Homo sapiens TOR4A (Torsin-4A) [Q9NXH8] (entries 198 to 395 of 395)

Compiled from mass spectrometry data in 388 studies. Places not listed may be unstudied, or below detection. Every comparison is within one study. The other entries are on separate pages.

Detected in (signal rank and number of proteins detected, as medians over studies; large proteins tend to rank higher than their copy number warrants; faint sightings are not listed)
MM6 cells  no. 3500 of 5900 (1 study)
THP-1 macrophages  no. 3300 of 5200 (6 studies, 1900 to 3900)
NB4 cells  no. 3200 of 4900 (2 studies, 2700 to 3700)
NCI-H1568 cells  no. 3900 of 7200 (1 study)
SKM-1 cells  no. 3500 of 6000 (1 study)
endothelial colony forming cells  no. 4200 of 8300 (1 study)
A549 cells (Homo sapiens with Influenza A virus)  no. 4300 of 8800 (2 studies, 3700 to 4900)
A431 cells  no. 4100 of 8000 (2 studies, 3500 to 4700)
KG-1a cells  no. 3500 of 6000 (1 study)
MV4-11 cells  no. 3800 of 7000 (4 studies, 2400 to 4900)
OCI-AML2 cells  no. 3600 of 6100 (1 study)
iPSC-derived macrophages  no. 3900 of 7200 (2 studies, 2100 to 5700)
aortic smooth muscle cells  no. 3400 of 5300 (1 study)
HL-60 cells  no. 3600 of 5900 (1 study)
SW480 cells  no. 4300 of 8500 (3 studies, 3700 to 5700)
NCI-H1975 cells  no. 4200 of 7900 (1 study)
lentoid bodies  no. 4400 of 8700 (1 study)
THP-1 cells (Homo sapiens with Semliki Forest virus)  no. 3300 of 4900 (1 study)
Mono-Mac-6 cells  no. 3700 of 6000 (1 study)
KG-1 cells  no. 3700 of 6000 (1 study)
HUVEC-CS cells  no. 3700 of 5900 (1 study)
tumor pericytes  no. 3600 of 5600 (1 study)
craniopharyngioma  no. 3500 of 5300 (1 study)
Panc-1 cells  no. 4000 of 6800 (4 studies, 2000 to 4300)
skin organoid epidermis  no. 4100 of 7100 (1 study)
NCI-H292 cells  no. 3700 of 6000 (1 study)
LS180 cells  no. 5100 of 11000 (1 study)
cancer cell lines  no. 4000 of 6600 (1 study)
SK-MEL-147 cells  no. 4400 of 8000 (1 study)
HCT116 cells  no. 4300 of 7800 (9 studies, middle half 4000 to 5300)
EBC-1 cells  no. 4100 of 7100 (1 study)
RCC4 cells  no. 3900 of 6300 (1 study)
CD4+ T cells  no. 4300 of 7700 (2 studies, 4300 to 4400)
Huh7 cells (Homo sapiens with SARS coronavirus)  no. 4000 of 6500 (1 study)
PLB-985 cells  no. 3800 of 5900 (1 study)
gingival fibroblasts (Homo sapiens with Human alphaherpesvirus 1)  no. 3600 of 5200 (1 study)
NCI-H2030 cells  no. 4000 of 6200 (1 study)
PNT1A cells  no. 3700 of 5300 (1 study)
A549 cells (Homo sapiens with Influenza B virus)  no. 3700 of 5300 (1 study)
A549-ACE2 cells (Homo sapiens with Severe acute respiratory syndrome-related coronavirus)  no. 3800 of 5700 (1 study)
A549-ACE2 cells (Homo sapiens with Severe acute respiratory syndrome coronavirus 2)  no. 3800 of 5700 (1 study)
pancreatic stroma  no. 3700 of 5300 (1 study)
HFFF-TERT fibroblasts (Homo sapiens with Human betaherpesvirus 5)  no. 4300 of 7000 (2 studies, 4200 to 4400)
ovarian clear cell carcinoma cells  no. 4000 of 6100 (1 study)
breast tumor  no. 4200 of 6700 (1 study)
HEL cells  no. 3800 of 5500 (1 study)
intestinal organoid monolayers (Homo sapiens with microbial community)  no. 4200 of 6300 (1 study)
kidney  no. 4200 of 6400 (1 study)
OECM-1 cells  no. 4300 of 6700 (1 study)
patient-derived tumoroids  no. 4300 of 6600 (1 study)
umbilical vein endothelial cells  no. 4100 of 5900 (3 studies, 3700 to 4500)
BLM cells  no. 4700 of 7700 (1 study)
KM12SM cells  no. 4400 of 6700 (1 study)
induced pluripotent stem cells  no. 4700 of 7100 (1 study)
MEG-01 cells  no. 4800 of 7300 (2 studies, 4600 to 5000)
ovarian tumor  no. 4900 of 7700 (2 studies, 4400 to 5500)
pancreatic tumor  no. 5200 of 8200 (2 studies, 4200 to 6100)
melanoma  no. 4900 of 7300 (1 study)
HFFF-TERT fibroblasts (Homo sapiens with human cytomegalovirus)  no. 4900 of 7300 (1 study)
PC-3 cells  no. 4900 of 7200 (2 studies, 4600 to 5200)
293T cells  no. 5100 of 7600 (1 study)
293T cells (Homo sapiens with Severe acute respiratory syndrome coronavirus 2)  no. 5100 of 7600 (1 study)
HepG2 cells  no. 5400 of 8200 (4 studies, 4500 to 6500)
LPS141 cells  no. 5600 of 8200 (1 study)
U2OS cells  no. 5700 of 8700 (3 studies, 4800 to 5800)
embryoid bodies  no. 6100 of 9500 (1 study)
head and neck squamous cell carcinoma tumor  no. 6100 of 9200 (1 study)
iPSC-derived cardiomyocytes  no. 7400 of 11000 (1 study)

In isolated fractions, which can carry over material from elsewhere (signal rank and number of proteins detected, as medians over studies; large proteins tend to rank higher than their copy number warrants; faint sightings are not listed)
blood plasma, extracellular vesicles  no. 370 of 2700 (2 studies, 250 to 480)
H1299 cells, nuclear inclusions  no. 780 of 3300 (1 study)
A549 cells, early endosomes (Homo sapiens with Influenza A virus)  no. 1200 of 7400 (1 study)
IMR-90 cells, insoluble fraction  no. 1400 of 7300 (1 study)
K562 cells, mitochondria  no. 920 of 3100 (1 study)
A549 cells, late endosomes (Homo sapiens with Influenza A virus)  no. 1500 of 7200 (1 study)
fibroblasts, organelles  no. 2000 of 6700 (1 study)
glioblastoma cells, mitochondria-associated membranes  no. 2200 of 7500 (1 study)

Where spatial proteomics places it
endoplasmic reticulum  MRC-5 cells, HFFF2 cells, fibroblasts, U2OS cells, THP-1 cells, CFBE41o- cells, A549 cells

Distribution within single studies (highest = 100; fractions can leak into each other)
thyroid cancer cells 100, kidney cancer cell lines 80, pancreas cancer cell lines 68, pleura cancer cell lines 57, down to breast cancer cell lines 10
HCC70 cells 100, HCC1569 cells 35, HCC1937 cells 34, HCC1187 cells 33, down to LCC2 cells 23
MDA-MB-231 cells 100, HCC1937 cells 28, MDA-MB-453 cells 27, SUM185PE cells 26, down to MDA-MB-468 cells 22
Kupffer cells 100, hepatic stellate cells 60, liver sinusoidal endothelial cells 27
foreskin fibroblasts 100, induced pluripotent stem cells 33, embryoid bodies 16
RKO cells 100, HT-29 cells 100, induced pluripotent stem cells 47
foreskin fibroblasts 100, embryonic stem cells 28, embryoid bodies 28
ML-2 cells 100, Kasumi-1 cells 68, MM1 cells 57, UT-7 cells 50, down to HEL92.1.7 cells 7
COG-LL-394h cells 100, TALL-104 cells 99, SUP-B15 cells 85, MHH-CALL-4 cells 71, down to CCRF-CEM cells 14
HUVEC 100, iPSC-derived endothelial cells 50, induced pluripotent stem cells 9
CAL-33 cells 100, HEK293T cells 52, SK-N-AS cells 16, Jurkat cells 13
RPE1 cells 100, HCT116 cells 24, U2OS cells 22, HEK293T cells 4
Huh7 cells 100, Hep3B cells 81, SNU-182 cells 79, PH5CH hepatocytes 76, down to SNU-387 cells 2
NCI-H2030 cells 100, K562 cells 97, NCI-H1975 cells 84, SK-MEL-147 cells 72, down to LPS141 cells 38
AsPC-1 cells 100, Panc 10.05 cells 64, HPAC cells 57, MIA PaCa-2 cells 53, down to SW1990 cells 5
RKO cells 100, A549 cells 41, K562 cells 12, HepG2 cells 8, down to GAMG cells 2
Huh7 cells 100, PH5CM-LTb1 cells 83, Hep3B cells 81, SNU-182 cells 79, down to SNU-387 cells 2
astrocytes 100, GIN31 cells 22
fractions of MDA-MB-231 cells: motile vesicles 100, blebbisomes 75, large extracellular vesicles 55, small extracellular vesicles 16

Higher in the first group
NS1 G184R vs NS1 G184 virus (dsRNA-binding mutant, F103/M106 background) [human A549 cells]: 1.7x (n=6)
p53 and p62 double knockdown vs control shRNA [cultured human cancer cells carrying mutant p53 R273H]: 1.6x (n=2)
Torin plus ATR inhibitor vs Torin alone [cultured human cells (FamC set)]: 1.4x (n=4)
PHD2 and GSTP1 double knockout vs control [human HT29 colorectal cancer cells]: 1.6x (n=3)
ADAM15 siRNA knockdown vs non-targeting control siRNA [serum-free conditioned medium of human HTB94 chondrosarcoma cells]: 2.1x (n=3)
poliovirus (3 h) vs mock [polysomes isolated from human Huh7 cells]: 6.1x (n=3)
poliovirus (4 h) vs mock [polysomes isolated from human Huh7 cells]: 22x (n=3)
iPSC 201B7 vs parental dermal fibroblasts [human induced pluripotent stem cells 201B7 vs human dermal fibroblasts HDF1388 in culture]: 2x (n=3)
iPSC-derived endothelial cells (day 21) vs undifferentiated iPSCs [human iPSC-derived endothelial cells vs human induced pluripotent stem cells]: 5.8x (n=3)
day 17 of differentiation vs day 0 [human induced pluripotent stem cells differentiated into keratinocytes in culture]: quantified only in Day 17 (n=5)
basal-out suspension culture vs Matrigel culture, both in differentiation medium for 6 days [human jejunal enteroids derived from adult stem cells]: 2.4x (n=4)
erdafitinib-resistant vs parental [human JMSU1 bladder cancer cells]: 2x (n=3)
PMA vs untreated, in SNORD127-inactivated cells [human K562 cells with SNORD127 gene inactivated]: 1.8x (n=3)
CL1-5 cell line vs CL1-0 cell line [membrane proteins from human lung adenocarcinoma cell lines]: quantified only in CL1-5 (n=3)
palbociclib (7 days) vs DMSO, in serum-containing medium [human MDA-MB-231 breast cancer cells]: 1.4x (n=2)
palbociclib (7 days) vs DMSO, serum-free medium for the last 24 h [human MDA-MB-231 breast cancer cells]: 1.6x (n=3)
MMP15 siRNA vs control siRNA [conditioned medium of human MIA PaCa-2 cells]: 1.6x (n=3)
day 59 duct-like organoids vs day 13 pancreatic progenitors [pancreatic cells differentiated in vitro from human embryonic stem cell line HUES8]: 2x (n=3)
500 nM brequinar (7 days) vs DMSO [human PaTu-8902 pancreatic cancer cells]: 1.7x (n=3)
CTCF degradation by IAA (48 h) vs untreated [human SEM B-cell acute lymphoblastic leukemia cells carrying an auxin-inducible degron on CTCF]: 1.3x (n=3)
PMA-differentiated M0 macrophages vs undifferentiated THP-1 monocytes [PMA-differentiated human THP-1 macrophages vs human THP-1 cells]: 2x (n=3)
prostratin vs untreated [human U1 promonocytic cells latently infected with HIV-1]: 1.4x (n=3)
DON vs untreated [human U1 promonocytic cells latently infected with HIV-1]: 1.4x (n=3)
DON plus prostratin vs untreated [human U1 promonocytic cells latently infected with HIV-1]: 1.4x (n=3)
DON plus prostratin vs untreated [human U937 promonocytic cells]: 1.3x (n=3)
reconditioning with whole blood vs decellularized [tissue-engineered human veins]: 2.5x (n=15)
100 mM ethanol for 48 h vs untreated [human VL-17A cells (HepG2 derivative overexpressing alcohol dehydrogenase and CYP2E1)]: 1.5x (n=5)

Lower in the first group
22Rv1 prostate cancer cells vs benign RWPE-1 cells, both in MEM [human 22Rv1 prostate cancer cells vs human RWPE-1 benign prostate epithelial cells]: quantified only in RWPE-1 MEM (n=3)
adrenocortical tumour vs normal adrenal tissue [adrenal gland tissue from children]: 1.8x (n=32)
LPS (24 h) vs untreated [differentiated polarized monolayers of human ARPE-19 cells]: 1.5x (n=3)
EBV infection (2 days) vs uninfected [primary B cells isolated from human peripheral blood and cultured]: 1.4x (n=3)
SARS-CoV-2 infection (24 h) vs mock [human Calu-3 cells]: 1.4x (n=3)
Torin vs DMSO [cultured human cells (FamC set)]: 1.5x (n=4)
embryoid bodies vs iPSCs [embryoid bodies differentiated from human hi12 iPSCs vs human hi12 induced pluripotent stem cells]: 2.1x (n=3)
5 µM FRB56 vs untreated [patient-derived GNS166 glioma stem cells cultured as adherent neural stem cell cultures]: 2.3x (n=4)
PNPLA3-I148M vs wild-type PNPLA3 [human Hep3B hepatoma cells with endogenous PNPLA3 (HiBiT-tagged)]: 1.5x (n=8)
diclofenac plus interleukin-6 vs interleukin-6 alone [human HepG2 hepatoma cells]: 2.1x (n=3)
diclofenac vs DMSO vehicle [human HepG2 hepatoma cells]: 1.9x (n=3)
NCGC-6782 (1 µM, 24 h) vs DMSO [human HT-1080 cells]: 2.2x (n=4)
PSTK knockout vs wild type [human HT-1080 cells]: 1.7x (n=5)
25 µM mitragynine (24 h) vs DMSO vehicle [human HT-29 colorectal adenocarcinoma cells]: 3.6x (n=5)
50 µM mitragynine (24 h) vs DMSO vehicle [human HT-29 colorectal adenocarcinoma cells]: 5.3x (n=5)
ionizing radiation-induced senescence vs proliferating cells [human hTERT RPE-1 retinal pigment epithelial cells]: 1.9x (n=4)
serum starvation (0.01% FBS, 1 day) vs complete medium [proliferative early-passage human IMR90 lung fibroblasts]: 1.6x (n=3)
day 1 vs day 0 of neuronal differentiation [H9 human embryonic stem cells differentiating into induced neurons by NGN2 induction]: 2.9x (n=2)
day 2 vs day 0 of neuronal differentiation [H9 human embryonic stem cells differentiating into induced neurons by NGN2 induction]: 10x (n=2)
day 4 vs day 0 of neuronal differentiation [H9 human embryonic stem cells differentiating into induced neurons by NGN2 induction]: 14x (n=2)
day 6 vs day 0 of neuronal differentiation [H9 human embryonic stem cells differentiating into induced neurons by NGN2 induction]: 20x (n=2); this study has 3 more such comparisons
day 7 of neuronal induction vs undifferentiated iPSCs [human iPSC-derived cells carrying doxycycline-inducible NGN2, cultured feeder-free]: quantified only in iPSC (n=3)
day 14 of neuronal induction vs undifferentiated iPSCs [human iPSC-derived cells carrying doxycycline-inducible NGN2, cultured feeder-free]: quantified only in iPSC (n=3)
passage 0 vs day 17 of differentiation [human induced pluripotent stem cells differentiated into keratinocytes in culture]: 2.7x (n=5)
day 3 of neuronal differentiation vs undifferentiated iPSCs [human KOLF2.1J iPSCs differentiated into neurons in culture]: quantified only in day 0 (n=5)
apical-out suspension culture vs Matrigel culture, both in differentiation medium for 6 days [human jejunal enteroids derived from adult stem cells]: 4.4x (n=4)
CDS2 knockout vs control sgRNA [human K562 leukemia cells]: 1.5x (n=4)
hepatocellular carcinoma vs intrahepatic cholangiocarcinoma on normal liver [fresh-frozen tumour tissue from patients with liver or bile duct cancers]: 4.6x (n=6)
LNCaP prostate cancer cells vs benign RWPE-1 cells, both in MEM [human LNCaP prostate cancer cells vs human RWPE-1 benign prostate epithelial cells]: quantified only in RWPE-1 MEM (n=3)
squamous cell carcinoma vs adenocarcinoma [early-stage non-small cell lung cancer tumours]: 1.4x (n=32)
large cell neuroendocrine carcinoma vs adenocarcinoma [early-stage non-small cell lung cancer tumours]: 1.6x (n=10)
WEHI-092 (10 µM, 24 h) vs DMSO [human MDA-MB-231 breast cancer cells]: 2.1x (n=4)
radioresistant vs parental (radiosensitive) [human MDA-MB-231 triple-negative breast cancer cells]: 1.9x (n=3)
M2a (M-CSF, then IL-4 and IL-13) vs M1 (GM-CSF, then LPS and IFN-γ) [primary human monocyte-derived macrophages differentiated in vitro from blood CD14+ monocytes]: 2.4x (n=4)
M2c (M-CSF, then IL-10) vs M1 (GM-CSF, then LPS and IFN-γ) [primary human monocyte-derived macrophages differentiated in vitro from blood CD14+ monocytes]: 2.2x (n=4)
CAF-induced MDSC vs immature dendritic cells [monocyte-derived myeloid cells from healthy human blood donors]: 1.6x (n=3)
IFN-γ (48 h) vs no IFN-γ, both with PTP4A1 siRNA [human NCI-H1944 lung adenocarcinoma cells]: 1.3x (n=3)
RMC-7977 (24 h) vs DMSO [human PANC-1 pancreatic cancer cells]: 1.5x (n=3)
RMC-7977 (168 h) vs DMSO [human PANC-1 pancreatic cancer cells]: 1.7x (n=3)
PC3 prostate cancer cells vs benign RWPE-1 cells, both in MEM [human PC3 prostate cancer cells vs human RWPE-1 benign prostate epithelial cells]: 1.6x (n=3)

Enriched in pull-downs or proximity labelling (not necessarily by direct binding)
p62 pull-down vs IgG control, untreated cells [anti-p62 immunoprecipitates from human A549 cells vs IgG control immunoprecipitates from human A549 cells]: 3.8x (n=4)
StcE E447D pull-down vs unenriched lysate [StcE E447D mucin pull-downs from human Capan-2 pancreatic cancer cell lysate vs human Capan-2 pancreatic cancer cell lysate]: 24x (n=3)
x-alk-TA probe with UV vs without UV [neutravidin pull-downs of clicked probe-labeled proteins from human epithelial cancer cells]: 5.5x (n=4)
FRMD3-V5 anti-V5 pull-down vs empty vector anti-V5 pull-down [anti-V5 immunoprecipitates from human HK-2 cells overexpressing FRMD3-V5 vs anti-V5 immunoprecipitates from human HK-2 cells transduced with empty vector]: quantified only in FRMD3-V5 IP (n=3)
POU5F1B-HA pull-down vs GFP control [anti-HA pull-downs from human HT29 colorectal cancer cells with doxycycline-induced transgene]: 3.9x (n=3)
GFP-PRICKLE1 pull-down vs GFP alone [anti-GFP pull-downs from human MDA-MB-231 breast cancer cells stably expressing GFP or GFP-PRICKLE1]: quantified only in GFP-PRICKLE1 (n=2)
V5-CT45 pull-down vs V5 alone [anti-V5 pull-downs from human OVCAR5 ovarian cancer cells]: quantified only in OVCAR5 V5-CT45 (n=3)
TurboID-TRIM52 pull-down vs TurboID-EGFP pull-down, both untreated [streptavidin pull-downs of biotinylated proteins from human RKO cells expressing TurboID-TRIM52 vs streptavidin pull-downs of biotinylated proteins from human RKO cells expressing TurboID-EGFP]: quantified only in TRIM52 untreated (n=3)
TurboID-TRIM52 pull-down vs TurboID-EGFP pull-down, both with epoxomicin [streptavidin pull-downs of biotinylated proteins from human RKO cells expressing TurboID-TRIM52 vs streptavidin pull-downs of biotinylated proteins from human RKO cells expressing TurboID-EGFP]: 18x (n=3)
G3BP1-APEX vs NES-APEX pull-down, both with DMSO and arsenate stress [streptavidin pull-downs of APEX-biotinylated proteins from tetracycline-induced human U2OS cells under sodium arsenate stress]: 3.4x (n=3)
G3BP1-APEX vs NES-APEX pull-down, both with QUMA-1 and arsenate stress [streptavidin pull-downs of APEX-biotinylated proteins from tetracycline-induced human U2OS cells under sodium arsenate stress]: 2.9x (n=4)

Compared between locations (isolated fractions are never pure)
fibroblasts vs iPSCs [Homo sapiens]: 2.9x higher (n=3)
foreskin fibroblasts vs H9 embryonic stem cells [Homo sapiens]: 3.4x higher (n=3)
nuclear vs cytoplasmic fraction, mock-infected [Homo sapiens foreskin fibroblasts]: 1.6x higher (n=3)
immortalized HCMEC/D3 cells vs primary HBMVEC [Homo sapiens]: 2.6x lower (n=3)
hepatic stellate cells vs hepatocytes [Homo sapiens]: quantified only in Stellate cells (n=3)
HLE cells vs PH5CH hepatocytes [Homo sapiens]: 2.2x lower (n=3)
HT-29 cells vs iPSCs [Homo sapiens]: 2.1x higher (n=3)
HUVECs vs iPSCs [Homo sapiens]: 11x higher (n=3)
MoVes vs small EVs [extracellular vesicles from human MDA-MB-231 breast cancer cells]: 6.6x higher (n=3)
RKO cells vs iPSCs [Homo sapiens]: 2.1x higher (n=3)

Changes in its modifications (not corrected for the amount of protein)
S18 phosphorylation (Q9NXH8): CRP-XL (10 µg/ml, 5 min) vs resting [washed blood platelets from healthy adult volunteers]: 12x higher (n=5)
S63 phosphorylation (Q9NXH8): 30 min anti-IgM stimulation vs unstimulated, both with DMSO solvent [human BL-2 Burkitt lymphoma cells]: 2x higher (n=2)
S63 phosphorylation (Q9NXH8): MRTX1257 (24 h) vs DMSO [human NCI-H358 lung cancer cells]: 1.9x lower (n=4)
S63 phosphorylation (Q9NXH8): Salmonella infection (30 min) vs uninfected [human HCT116 cells]: 2.2x lower (n=3)
S63 phosphorylation (Q9NXH8): differentiated adipocytes (solvent) vs preadipocytes [differentiated human SGBS adipocytes at day 12 vs human SGBS preadipocytes]: 4.4x lower (n=4)
S7 phosphorylation (Q9NXH8): okadaic acid vs untreated [human retinal pigment epithelial cells]: 2x higher (n=3)
S81 phosphorylation (Q9NXH8): vvDD-IL2 vaccinia virus infection vs mock [human PANC-1 pancreatic carcinoma cells]: 1.7x lower (n=4)
S81 phosphorylation (Q9NXH8): okadaic acid vs untreated [human retinal pigment epithelial cells]: 1.5x lower (n=3)
S97 phosphorylation (Q9NXH8): CRP-XL (10 µg/ml, 5 min) vs resting [washed blood platelets from healthy adult volunteers]: 4x higher (n=5)
S97 phosphorylation (Q9NXH8): 10% serum (10 min) vs untreated [human HaCaT cells]: 4.5x higher (n=4)
S97 phosphorylation (Q9NXH8): calcium ionophore-derived EVs (30 min) vs PBS [human HMEC-1 microvascular endothelial cells]: 1.7x higher (n=3)
T89 phosphorylation (Q9NXH8): 10% serum (10 min) vs untreated [human HaCaT cells]: 1.6x higher (n=4)
T89 phosphorylation (Q9NXH8): MRTX1257 (24 h) vs DMSO [human MIA PaCa-2 pancreatic cancer cells]: 1.5x lower (n=4)
T89 phosphorylation (Q9NXH8): vvDD-IL2 vaccinia virus infection vs mock [human PANC-1 pancreatic carcinoma cells]: 1.9x lower (n=4)